## Lactate and TCA cycle intermediates in plasma of rats on a normal diet

Rats were fed a normal diet for three weeks, and blood plasma was then taken by cardiac puncture. A targeted GC-MS panel measured the concentrations of lactate, the tricarboxylic acid (TCA) cycle intermediates and the related amino acids glutamate and aspartate. These animals serve as the untreated reference for a study of sugar and artificial sweetener diets and of gut microbiota depletion.

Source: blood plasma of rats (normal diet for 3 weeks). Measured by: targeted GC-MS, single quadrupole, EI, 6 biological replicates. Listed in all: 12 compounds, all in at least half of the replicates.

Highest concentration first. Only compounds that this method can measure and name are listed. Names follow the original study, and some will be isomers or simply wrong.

  Lactic acid
  Citric acid
  Glutamic acid
  Malic acid
  2-Oxoglutaric acid
  Succinic acid
  cis-Aconitic acid
  Aspartic acid
  Fumaric acid
  Isocitric acid
  2-Hydroxyglutaric acid
  Oxaloacetic acid

Lactate is by far the most concentrated of these organic acids, followed by citrate and glutamate, which fits their known plasma levels. Oxaloacetate is the lowest. It is chemically unstable and breaks down readily after sampling, so its measured level may understate what circulates.